**Pseudomonas aeruginosa Probable AMP-binding enzyme (PA2555)**

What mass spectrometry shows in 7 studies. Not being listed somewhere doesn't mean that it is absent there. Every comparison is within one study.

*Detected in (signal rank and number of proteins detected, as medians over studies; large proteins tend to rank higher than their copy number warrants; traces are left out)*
cultured cells  no. 1200 of 3800 (5 studies, 1000 to 1900)
cultured cells (Pseudomonas aeruginosa with Pseudomonas phage WCHPA-P1)  no. 2400 of 3400 (1 study)

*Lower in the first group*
hydrogen peroxide (2 h) vs untreated 2 h control — Pseudomonas aeruginosa clinical isolate LESB58 grown in cation-adjusted Mueller-Hinton broth — 3.2-fold (n=4)

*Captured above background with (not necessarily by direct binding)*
heme probe IW28 vs DMSO — probe-labelled, biotin-enriched proteins from Pseudomonas aeruginosa PAO1 cells — 2.2-fold (n=4)